Uncharacterized protein (C4B63_528g5), Trypanosoma cruzi

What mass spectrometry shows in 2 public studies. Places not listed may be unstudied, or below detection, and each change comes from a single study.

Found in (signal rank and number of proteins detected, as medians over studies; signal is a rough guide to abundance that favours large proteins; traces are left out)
- trypomastigotes; #960 of 2300 (1 study)
- cultured cells (Trypanosoma cruzi with Rattus norvegicus); #2100 of 3100 (1 study)
- cultured cells; #2200 of 3200 (1 study)

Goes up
- cell-derived trypomastigotes vs epimastigotes [Trypanosoma cruzi Sylvio X10 cell culture-derived trypomastigotes from infected H9-C2 cardiomyocyte cultures vs Trypanosoma cruzi Sylvio X10 epimastigotes from axenic culture]: 3.2× (n=4)